**Arabidopsis thaliana LYK5 – Protein LYK5 [O22808]**

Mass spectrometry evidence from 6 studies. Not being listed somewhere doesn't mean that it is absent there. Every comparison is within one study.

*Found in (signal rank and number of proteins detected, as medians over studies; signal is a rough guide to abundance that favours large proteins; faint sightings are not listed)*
• seed	rank 3800 of 7800 (1 study)
• whole plant	rank 6900 of 10000 (1 study)

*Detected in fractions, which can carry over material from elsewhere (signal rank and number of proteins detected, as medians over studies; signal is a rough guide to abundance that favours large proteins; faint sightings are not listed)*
• cultured cells, clathrin-coated vesicles	rank 530 of 3400 (1 study)

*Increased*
• pNHP1 line vs wild type [leaves of 28-day-old Arabidopsis thaliana plants]: 6.6x (n=3)
• pNHP2 line vs wild type [leaves of 28-day-old Arabidopsis thaliana plants]: 8.8x (n=3)
• Cvi-0 vs Col-0, imbibed seeds, polysomal fraction [seeds of Arabidopsis thaliana accession Cvi-0 vs seeds of Arabidopsis thaliana accession Col-0]: 3x (n=3)
• snap33-1 mutant vs wild type [12-day-old Arabidopsis thaliana seedlings]: 2.8x (n=3)

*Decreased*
• imbibed (48 h) vs after-ripened seeds, monosomal fraction [seeds of Arabidopsis thaliana accession Cvi-0]: 2.6x (n=3)